# Trichomonas vaginalis TVAG_051820 (Mitochondrial carrier protein)

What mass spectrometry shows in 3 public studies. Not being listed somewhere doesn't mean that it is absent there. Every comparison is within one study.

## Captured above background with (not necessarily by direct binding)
• HA-Porin2 pull-down vs wild-type control pull-down — anti-HA pull-downs from Trichomonas vaginalis T1 cells — 2.9x (n=3)
• TvTom40-2-HA pull-down vs wild-type control, crosslinked — anti-HA pull-downs from hydrogenosomes of Trichomonas vaginalis cultured cells — 2.8x (n=4)
• Sam50-HA pull-down vs wild-type control, crosslinked — anti-HA pull-downs from hydrogenosomes of Trichomonas vaginalis cultured cells — 2.2x (n=4)
• HA-tagged TVAG_061900 pull-down vs untagged parent strain — anti-HA pull-downs from isolated hydrogenosomes of Trichomonas vaginalis — 7.6x (n=3)
• HA-tagged TVAG_370860 pull-down vs untagged parent strain — anti-HA pull-downs from isolated hydrogenosomes of Trichomonas vaginalis — 5.1x (n=3)